**Whole-cell proteome of a Burkholderia cenocepacia K56-2 pglL deletion mutant versus wild type**

PglL (BCAL0960) is the oligosaccharyltransferase that attaches O-linked glycans to well over a hundred proteins in Burkholderia cenocepacia. Deleting pglL removes protein O-glycosylation entirely. Whole-cell lysates of the deletion strain and the parental K56-2 strain were compared by label-free DIA proteomics.

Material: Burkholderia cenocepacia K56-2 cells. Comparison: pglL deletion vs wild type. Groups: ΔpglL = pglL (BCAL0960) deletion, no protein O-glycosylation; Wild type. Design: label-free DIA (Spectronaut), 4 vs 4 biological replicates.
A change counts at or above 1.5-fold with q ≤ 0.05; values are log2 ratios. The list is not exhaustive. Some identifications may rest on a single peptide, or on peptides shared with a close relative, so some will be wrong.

Of 3831 proteins compared, 100 were higher and 208 lower in “ΔpglL” than in “Wild type”.

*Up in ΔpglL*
B4EDJ7 (glycosyltransferase, group 1 family protein): +2.0, q=0.007; B4ED66 (cytochrome o ubiquinol oxidase, subunit I): +1.9, q=0.0004; B4EJ09 (Exported protein): +1.8, q=0.02; BCAM1713 (Putative ionic antiporter): +1.8, q=0.03; B4E737 (ATPase of the ABC class domain protein): +1.8, q=0.004; B4E631 (ABC-2 type transporter): +1.7, q=0.001; B4ECQ1 (transporter, major facilitator family protein): +1.6, q=0.03; B4E5G4 (polyphosphate kinase 1): +1.6, q=0.02; B4EBF7 (apolipoprotein N-acyltransferase): +1.6, q=0.04; B4E7Y3 (transporter, major facilitator family protein): +1.5, q=0.005; lgt (Phosphatidylglycerol--prolipoprotein diacylglyceryl transferase): +1.5, q=0.02; B4E5E9 (disulfide bond corrector protein DsbC): +1.4, q=0.0006; B4E8Z2 (stearoyl-CoA 9-desaturase): +1.4, q=0.03; mraY (Phospho-N-acetylmuramoyl-pentapeptide-transferase): +1.4, q=0.004; BCAM1453 (LysR family regulatory protein): +1.4, q=0.0002.
B4EGD9 (Uncharacterized protein): +1.4, q=0.0006; B4EHS6 (transporter, betaine/carnitine/choline family): +1.4, q=0.01; B4EFD2 (alpha,alpha-trehalase): +1.4, q=0.0003; B4EG93 (putrescine-ornithine antiporter): +1.3, q=0.01; B4E5Y7 (cell division protein FtsZ): +1.3, q=0.003; B4EIB5 (ABC-2 family transporter protein): +1.2, q=0.03; 443591054 (BNR/Asp-box repeat protein): +1.2, q=0.0003; B4EA79 (cytochrome c oxidase, subunit III): +1.1, q=0.03; B4EAM8 (peptidase, M48 family): +1.1, q=0.03; B4ECZ4 (DNA-binding helix-turn-helix protein): +1.1, q=0.01; B4E8H6 (amino acid transporter): +1.1, q=0.04; B4EA51 (redoxin): +1.1, q=0.03; B4EIB6 (HlyD family secretion protein): +1.1, q=0.02; B4ELW3 (DNA 3'-5' helicase II): +1.1, q=0.003; B4EHB8 (Uncharacterized protein): +1.1, q=0.004.
recB (RecBCD enzyme subunit RecB): +1.1, q=0.004; B4EAN1 (CobD/CbiB protein): +1.1, q=0.01; B4EKQ1 (Lipoprotein): +1.0, q=0.005; B4EI94 (Uncharacterized protein): +1.0, q=0.01; B4EIQ9 (heavy metal translocating P-type ATPase): +1.0, q=0.03; B4E625 (Intermembrane phospholipid transport system permease protein MlaE): +1.0, q=0.02; B4EBV4 (MIP family channel protein): +1.0, q=0.007; B4E8S2 (PF11159 family protein): +1.0, q=0.03; B4E6E5 (glycosyl hydrolase, family 15): +1.0, q=0.02; B4EIQ0 (ATP-dependent metallopeptidase HflB): +1.0, q=0.01; B4E5L1 (NADH dehydrogenase subunit L): +0.9, q=0.01; B4EDA8 (lipoprotein releasing system, transmembrane protein, LolC/E family): +0.9, q=0.04; B4EES9 (putative ParB-like nuclease): +0.9, q=0.03; B4E619 (ABC transporter transmembrane region 2): +0.9, q=0.007; B4EIH2 (glycerophosphodiester phosphodiesterase family protein): +0.9, q=0.04.
B4EF10 (TM helix domain protein): +0.9, q=0.009; BCAL0047 (Putative acyl-CoA dehydrogenase): +0.9, q=0.001; 443598374 (transcription-repair coupling factor): +0.9, q=0.001; BCAM1250 (Probable acetyl-CoA hydrolase/transferase): +0.9, q=0.05; B4EG28 (oxidoreductase, aldo/keto reductase family protein): +0.9, q=0.001; 443597437 (excinuclease ABC, C subunit): +0.9, q=0.0007; B4E6U1 (amino acid permease): +0.8, q=0.03; B4EE28 (export membrane protein SecF): +0.8, q=0.03; BCAL2291 (TonB family protein): +0.8, q=0.01; B4EBD6 (enoyl-CoA hydratase/isomerase family protein): +0.8, q=0.01; B4EIB9 (BON domain protein): +0.8, q=0.03; 443594665 (putative potassium uptake protein): +0.8, q=0.02; yidC (Membrane protein insertase YidC): +0.8, q=0.002; B4EFW5 (amylo-alpha-1,6-glucosidase): +0.8, q=0.004; BCAS0723 (DUF1016 domain-containing protein): +0.8, q=0.02.
B4E9H1 (AMP-binding enzyme): +0.8, q=0.009; B4EFL1 (NAD dependent epimerase/dehydratase family protein): +0.8, q=0.002; B4EPH5 (FAD linked oxidase, C-terminal domain protein): +0.8, q=0.02; B4EAL9 (sigma factor regulatory protein, FecR/PupR family, partial): +0.8, q=0.04; B4E8X6 (PF10042 family protein): +0.8, q=0.002; B4EIY1 (putative potassium channel protein): +0.8, q=0.02; BCAL0179 (Uncharacterized protein): +0.8, q=0.01; B4E972 (2-oxoacid:ferredoxin/flavodoxin oxidoreductase, gamma subunit): +0.8, q=0.003; 443603989 (oxidoreductase molybdopterin-binding domain protein): +0.8, q=0.004; B4EA81 (SURF1 family protein): +0.7, q=0.04; BCAL2992 (Putative lipoprotein): +0.7, q=0.02; pepA (Probable cytosol aminopeptidase): +0.7, q=0.003; B4EBC1 (PF12447 family protein): +0.7, q=0.006; B4EII7 (KR domain protein): +0.7, q=0.009; B4EA13 (peptidase Do): +0.7, q=0.02.
B4EAP8 (cytochrome D ubiquinol oxidase, subunit I): +0.7, q=0.02; B4ECD7 (glycosyltransferase, group 1 family protein): +0.7, q=0.05; B4E715 (putative DNA helicase II): +0.7, q=0.001; B4EC29 (PspA/IM30 family protein): +0.7, q=0.02; B4E7E1 (diamine N-acetyltransferase): +0.7, q=0.003; B4EG29 (phage-like baseplate assembly protein): +0.7, q=0.04; B4E6M3 (type III restriction enzyme, res subunit): +0.7, q=0.04; B4E8W7 (KR domain protein): +0.7, q=0.002; 443598109 (thioesterase family protein): +0.7, q=0.03; B4E6K7 (catalase): +0.7, q=0.02; B4ELF1 (NmrA family protein): +0.7, q=0.001; B4EIA0 (response regulator receiver domain protein): +0.7, q=0.03; B4EEV3 (transporter, gluconate:H+ symporter family): +0.7, q=0.05; B4E5G0 (phosphate ABC transporter, ATP-binding protein): +0.6, q=0.03; B4ED62 (transcriptional regulatory protein, C-terminal domain protein): +0.6, q=0.03.
B4E9X4 (magnesium and cobalt transport protein CorA): +0.6, q=0.03; B4EC51 (muramoyltetrapeptide carboxypeptidase): +0.6, q=0.001; B4ED34 (exodeoxyribonuclease V alpha chain): +0.6, q=0.04; B4EB76 (NAD-dependent formate dehydrogenase, beta subunit): +0.6, q=0.009; B4EEZ1 (AMP-binding enzyme): +0.6, q=0.01; B4E735 (DUF5594 domain-containing protein): +0.6, q=0.05; BCAL2417 (Putative DNA translocase): +0.6, q=0.04; B4EF29 (putative lipoprotein): +0.6, q=0.03; B4E6D5 (DNA polymerase III, alpha subunit): +0.6, q=0.0009; BCAL2025 (Uncharacterized protein): +0.6, q=0.03.

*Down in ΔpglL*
B4ELG0 (CS1 type fimbrial major subunit): -5.0, q=0.0002; B4ED22 (putative lipoprotein): -4.8, q=8e-05; B4EB73 (Membrane protein): -4.7, q=8e-05; B4E8V1 (gram-negative pili assembly chaperone, N-terminal domain protein): -4.0, q=8e-05; B4EM78 (cyclic nucleotide-binding domain protein): -3.2, q=1e-05; BCAL1593 (Hypothetical phage protein): -3.1, q=0.0003; B4E829 (putative lipoprotein): -3.1, q=4e-05; B4E8M9 (curli production assembly/transport component CsgG): -2.9, q=9e-05; BCAM2419 (Putative outer membrane protein A): -2.8, q=0.0005; B4E7M5 (POTRA domain protein, ShlB-type): -2.8, q=0.0001; B4E883 (PF11363 family protein): -2.7, q=1e-05; B4E823 (Flp pilus assembly protein CpaB): -2.7, q=1e-05; B4EFJ6 (flagellar hook protein FlgE): -2.6, q=0.001; BCAM1876 (Hypothetical phage protein): -2.6, q=0.0002; B4E8H3 (FlhB/HrpN/YscU/SpaS domain protein): -2.6, q=0.0006; B4E814 (flagellar assembly protein FliH): -2.5, q=1e-05; B4E6T0 (peptidase family M1): -2.5, q=0.01; B4EDK1 (flagellar motor protein MotB): -2.5, q=0.0001; B4EIB1 (GroES-like protein): -2.4, q=8e-06; B4EK35 (four helix bundle sensory module for signal transduction): -2.4, q=4e-06; B4E874 (Hypothetical phage protein): -2.4, q=0.01; B4E818 (flagellar protein FliS): -2.4, q=5e-05; B4E863 (DNA circularization, N-terminal domain protein): -2.3, q=0.03.
B4EM14 (diguanylate cyclase (GGDEF) domain protein): -2.3, q=0.001; B4EE69 (flagellar biosynthesis sigma factor): -2.3, q=1e-05; B4E6N7 (flagellar basal body-associated protein FliL): -2.2, q=1e-05; B4E887 (Phage DNA transposition protein): -2.2, q=8e-05; BCAM1732 (Putative porin): -2.2, q=0.0004; B4E6N6 (flagellar motor switch protein FliM): -2.2, q=0.0001; B4EE66 (flagellar biosynthesis protein FlhA): -2.2, q=0.01; B4EM81 (methyl-accepting chemotaxis protein signaling domain protein): -2.1, q=1e-05; B4E865 (Mu-like prophage FluMu protein gp41): -2.1, q=1e-05; fliF (Flagellar M-ring protein): -2.1, q=0.0002; B4EQ24 (gram-negative porin): -2.1, q=0.006; B4E815 (flagellar motor switch protein FliG): -2.0, q=0.0002; 443602959 (flagellin protein): -2.0, q=0.002; B4E873 (Hypothetical phage protein): -2.0, q=3e-05; B4E862 (phage late control protein D protein): -2.0, q=0.01; B4EK57 (putative TonB-dependent vitamin B12 receptor): -2.0, q=0.003; B4E8K7 (flagellar basal-body rod protein FlgB): -1.9, q=0.007; B4E819 (flagellar protein FliT): -1.9, q=0.0004; B4EFQ2 (Hypothetical phage protein): -1.9, q=0.04; B4E8L0 (flagellar hook protein FlgE): -1.8, q=0.0005; BCAM1882 (Hypothetical phage protein): -1.8, q=4e-05; fliI (Flagellum-specific ATP synthase FliI): -1.8, q=6e-05; B4EE68 (putative flagellar biosynthesis protein FlhG): -1.8, q=0.0008.
B4E8K8 (flagellar basal-body rod protein FlgC): -1.7, q=0.0006; B4EFP9 (Hypothetical phage protein): -1.7, q=0.02; B4E824 (bacterial type II and III secretion system protein): -1.7, q=0.0001; 443601648 (acetoacetyl-CoA reductase): -1.7, q=0.003; B4EE57 (methyltransferase CheR, SAM binding domain protein): -1.7, q=1e-05; B4EK09 (CsbD-like protein): -1.7, q=0.01; B4EFP5 (Hypothetical phage protein): -1.6, q=0.01; B4EG49 (Hypothetical phage protein): -1.6, q=0.01; B4E830 (PF12266 family protein): -1.6, q=0.002; B4E6N4 (flagellar biosynthetic protein FliO): -1.6, q=0.0005; B4EHZ5 (X-Pro dipeptidyl-peptidase (S15 family)): -1.5, q=0.01; 443599384 (phenylalanine-4-hydroxylase): -1.5, q=0.04; B4E8K5 (flagellar biosynthesis anti-sigma factor FlgM): -1.5, q=7e-05; nadD (Probable nicotinate-nucleotide adenylyltransferase): -1.5, q=0.02; BCAL1570 (Hypothetical phage protein): -1.5, q=0.003; flgH (Flagellar L-ring protein): -1.4, q=0.0005; B4ELC2 (serine metalloprotease MprA): -1.4, q=0.0002; B4EFQ0 (Hypothetical phage protein): -1.4, q=0.008; BCAL1391 (Putative cellulose biosynthesis protein): -1.4, q=9e-05; B4E8L4 (flagellar P-ring protein FlgI): -1.4, q=0.002; B4E6N5 (flagellar motor switch protein FliN): -1.4, q=0.01; B4EDI7 (flagellar hook-associated protein 2): -1.4, q=0.008; B4EHF6 (Zinc metalloprotease ZmpB): -1.4, q=0.01.
B4E7L6 (efflux transporter, outer membrane factor lipoprotein, NodT family): -1.4, q=0.007; B4E826 (type II/IV secretion system protein): -1.4, q=4e-05; B4EDI4 (DegT/DnrJ/EryC1/StrS aminotransferase family protein): -1.4, q=0.0005; B4EP64 (Uncharacterized protein): -1.4, q=0.002; B4EP71 (Uncharacterized protein): -1.4, q=0.03; B4E8M6 (gram-negative porin): -1.4, q=0.0001; B4E8L8 (flagellar hook-associated protein FlgK): -1.4, q=0.03; B4EJJ3 (methyl-accepting chemotaxis protein signaling domain protein): -1.3, q=0.0001; B4EAL2 (DUF4088 family protein): -1.3, q=0.001; B4E8L1 (flagellar basal-body rod protein FlgF): -1.3, q=0.02; B4EKV8 (methyl-accepting chemotaxis protein II): -1.3, q=6e-05; cheD (Probable chemoreceptor glutamine deamidase CheD): -1.3, q=1e-05; B4EG46 (PF09979 family protein): -1.3, q=0.02; B4EDI5 (tetratricopeptide repeat protein): -1.3, q=0.0002; B4E947 (Outer membrane porin protein): -1.3, q=0.007; B4E968 (sulfate ABC transporter, sulfate-binding protein): -1.3, q=3e-05; B4E8L2 (flagellar basal-body rod protein FlgG): -1.3, q=0.002; tar (Methyl-accepting chemotaxis protein): -1.2, q=0.0004; 443595209 (CheC-like family protein): -1.2, q=0.002; BCAM1490 (PilZ domain-containing protein): -1.2, q=0.0001; B4EE61 (chemotaxis protein CheZ): -1.2, q=9e-05; B4E6K3 (gram-negative porin): -1.2, q=1e-05; tsr (Methyl-accepting chemotaxis protein): -1.1, q=0.004.
B4E8L9 (flagellar hook-associated protein 3): -1.1, q=0.003; B4E9C1 (carbohydrate-binding domain protein): -1.1, q=0.002; BCAM1881 (Hypothetical phage protein): -1.1, q=0.0005; BCAL0353 (Putative membrane protein): -1.1, q=0.0005; B4EK07 (BON domain protein): -1.1, q=0.03; BCAM0900 (Putative exported protein): -1.1, q=0.0005; B4E5I6 (Membrane protein): -1.1, q=0.002; B4E833 (PF11180 family protein): -1.1, q=0.03; B4EEH2 (3-hydroxyacyl-CoA dehydrogenase, NAD binding domain protein): -1.1, q=0.0002; cheA (Chemotaxis two-component sensor kinase CheA): -1.1, q=0.0002; B4E892 (Hypothetical phage protein): -1.1, q=0.002; B4EDK2 (response regulator receiver domain protein): -1.1, q=0.003; 443594876 (methyl-accepting chemotaxis protein signaling domain protein): -1.1, q=0.002; bcsB (Cyclic di-GMP binding protein): -1.1, q=0.0001; B4EII9 (inclusion body protein): -1.1, q=0.0005; B4E675 (PAAR domain-containing protein): -1.1, q=0.02; B4EQ59 (inclusion body protein): -1.1, q=0.04; B4E7L5 (efflux pump membrane protein): -1.1, q=0.003; B4EPY4 (Porin): -1.1, q=0.002; B4ED17 (efflux transporter, RND family, MFP subunit): -1.1, q=0.002; BCAL1662 (Putative methyl-accepting chemotaxis protein): -1.1, q=0.004; B4EP72 (Uncharacterized protein): -1.0, q=0.0002; B4EE55 (chemotaxis protein CheW): -1.0, q=0.007.
B4EB03 (Exported protein): -1.0, q=0.002; B4EHL9 (2-isopropylmalate synthase): -1.0, q=0.04; BCAL0831 (Putative storage protein): -1.0, q=0.001; B4E6S2 (type VI secretion-associated protein, BMA_A0400 family): -1.0, q=0.0005; B4EE60 (chemotaxis protein CheY): -1.0, q=0.006; phaG (Putative (R)-3-hydroxydecanoyl-ACP:CoA transacylase): -1.0, q=0.05; B4EAW0 (peptidase, M48 family): -1.0, q=0.0001; B4E832 (sigma-54 interaction domain protein): -1.0, q=0.0002; BCAL2640 (Putative exported protein): -1.0, q=0.004; B4EGV4 (response regulator receiver domain protein): -1.0, q=0.0006; B4EA87 (methyl-accepting chemotaxis protein signaling domain protein): -1.0, q=0.0003; B4E998 (ornibactin receptor OrbA): -1.0, q=0.0002; B4EBP2 (gram-negative porin): -1.0, q=0.0006; B4EP41 (Uncharacterized protein): -1.0, q=0.003; B4EIH4 (gram-negative porin): -1.0, q=0.0008; B4EK05 (PF07063 family protein): -1.0, q=0.003; BCAM1424 (Methyl-accepting chemotaxis protein): -1.0, q=0.003; B4E666 (TonB-dependent siderophore receptor): -1.0, q=0.008; B4EEK9 (vWA found in TerF C terminus domain-containing protein): -1.0, q=0.03; B4EN53 (TonB-dependent siderophore receptor): -0.9, q=0.0001; B4EFP6 (Phage coiled coil domain protein): -0.9, q=0.03; 443599093 (transglycosylase SLT domain protein): -0.9, q=0.04; B4E948 (LysR substrate binding domain protein): -0.9, q=0.02.
B4EN66 (methyl-accepting chemotaxis protein signaling domain protein): -0.9, q=0.04; B4EII8 (inclusion body protein): -0.9, q=0.001; B4E674 (Membrane protein): -0.9, q=0.03; B4EEZ8 (aminotransferase, class I/II): -0.9, q=0.007; B4E605 (ABC transporter, solute-binding protein): -0.9, q=0.001; 443605299 (PF06074 family protein): -0.9, q=0.02; BCAL0343 (Putative type VI secretion system protein TssD): -0.9, q=0.0005; B4E7H0 (CBS domain protein): -0.8, q=0.002; B4EJC8 (gram-negative porin): -0.8, q=0.002; B4E9I8 (transcriptional regulator, AsnC family): -0.8, q=0.0001; 443595777 (agmatinase): -0.8, q=0.03; B4EHT1 (asparaginase): -0.8, q=0.004; 443593562 (hypothetical protein BURCENK562V_B0326): -0.8, q=0.01; cheB (Chemotaxis response regulator protein-glutamate methylesterase): -0.8, q=0.01; B4ECQ8 (DEAD/DEAH box helicase): -0.8, q=0.01; B4EHM2 (aminotransferase, class III): -0.8, q=0.01; B4EHM3 (dimodular nonribosomal peptide synthetase family protein): -0.8, q=0.002; B4EJ67 (aldehyde dehydrogenase (NAD) domain protein): -0.8, q=0.0005; B4EQ58 (inclusion body protein): -0.8, q=0.03; B4E6B0 (glycosyl hydrolase family 8): -0.8, q=0.0006; B4EBP0 (cold-shock DNA-binding domain protein): -0.8, q=0.04; B4EIJ0 (inclusion body protein): -0.8, q=0.03; B4E6S1 (OmpA family protein, partial): -0.8, q=0.004.
B4E8S5 (sulfate ABC transporter, sulfate-binding protein): -0.8, q=0.001; B4EDJ6 (H-NS histone family protein): -0.8, q=0.01; B4EA96 (putative lysophospholipase): -0.8, q=0.01; B4E6C7 (Exported protein): -0.7, q=0.003; B4EG47 (Hypothetical phage protein): -0.7, q=0.04; B4ENF7 (thermolysin metallopeptidase, catalytic domain protein): -0.7, q=0.01; rbsK (Ribokinase): -0.7, q=0.01; B4E825 (response regulator receiver domain protein): -0.7, q=0.006; 443595215 (response regulator receiver domain protein): -0.7, q=0.05; B4EFF0 (S-adenosylmethionine decarboxylase proenzyme): -0.7, q=0.04; B4EE76 (receptor family ligand-binding region): -0.7, q=0.002; BCAM0259 (Putative repressor protein): -0.7, q=0.006; B4EEL0 (toxic anion resistance protein TelA): -0.7, q=0.03; B4E577 (receptor family ligand-binding region): -0.7, q=0.02; B4EEM0 (TonB-dependent siderophore receptor): -0.7, q=0.01; B4EF01 (FAD linked oxidase, C-terminal domain protein): -0.7, q=0.04; B4EJ25 (glycosyltransferase, group 1 family protein): -0.6, q=0.05; BCAL3228 (Uncharacterized protein): -0.6, q=0.01; B4E6Q9 (PF09850 family protein): -0.6, q=0.001; aer (Putative aerotaxis receptor): -0.6, q=0.004; B4EH99 (receptor family ligand-binding region): -0.6, q=0.03; B4E677 (DUF4123 domain-containing protein): -0.6, q=0.03; B4EHT3 (ABC transporter, substrate-binding protein, family 5): -0.6, q=0.04.
B4E6P5 (efflux transporter, outer membrane factor lipoprotein, NodT family): -0.6, q=0.04; BCAL2969a (Uncharacterized protein): -0.6, q=0.007; B4E7E5 (metal-binding domain of Ada): -0.6, q=0.005; BCAL1125 (Putative transposase): -0.6, q=0.05; B4EE01 (TIGR02099 family protein): -0.6, q=0.03; B4EMW4 (putative neutral zinc metallopeptidase): -0.6, q=0.02; B4EF98 (ABC transporter, solute-binding protein): -0.6, q=0.006; B4EME8 (H-NS histone family protein): -0.6, q=0.03; B4ELW4 (four helix bundle sensory module for signal transduction): -0.6, q=0.007; B4EC79 (SPFH domain/Band 7 family protein): -0.6, q=0.04.

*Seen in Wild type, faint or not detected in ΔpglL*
443595588 (hypothetical protein BURCENK562V_1423): 4/4 replicates; BCAL0181 (HIT domain-containing protein): 4/4 replicates; B4E978 (fimbrial protein): 4/4 replicates; BCAL0180 (Putative membrane protein): 4/4 replicates; B4EM80 (OmpA family protein): 4/4 replicates; B4EMB6 (Rieske [2Fe-2S] domain protein): 4/4 replicates; B4E890 (phage-associated protein, BcepMu gp16 family): 4/4 replicates; B4E8N1 (lipoprotein, PF05643 family): 4/4 replicates; B4ELF8 (CblD-like pilus biogenesis initiator): 4/4 replicates; B4EBZ0 (O-antigen polymerase family protein): 4/4 replicates; BCAS0319 (Putative oxidoreductase): 4/4 replicates; B4E8V0 (fimbrial usher protein): 4/4 replicates; B4EFF7 (PF07007 family protein): 4/4 replicates; B4E928 (Exported protein): 4/4 replicates.

Many of the proteins that fall are parts of the flagellum (hook protein FlgE, MotB, FliM, FliL, FliH) or of fimbriae and pili (the CS1-type fimbrial major subunit, a pilus assembly chaperone, CpaB), and a fimbrial usher and a fimbrial protein were not detected in the mutant. The rises are mostly membrane proteins, including transporters, terminal oxidases and the lipoprotein-processing enzymes Lgt and apolipoprotein N-acyltransferase. Because glycosylation is lost from many proteins at once, a change here does not mean the protein itself is a glycoprotein.